Cricetulus griseus I79_009211 Calponin

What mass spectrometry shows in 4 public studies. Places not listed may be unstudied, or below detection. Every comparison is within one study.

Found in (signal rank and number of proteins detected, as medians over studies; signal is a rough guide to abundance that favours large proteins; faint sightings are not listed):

- CHO-K1 cells — no. 970 of 4400 (3 studies, 690 to 1200)
- CHO-K1GS cells — no. 1800 of 4700 (1 study)

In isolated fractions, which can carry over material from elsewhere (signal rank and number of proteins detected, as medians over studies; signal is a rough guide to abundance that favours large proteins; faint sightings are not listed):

- CHO cells, subcellular fractions pooled — no. 1200 of 4600 (1 study)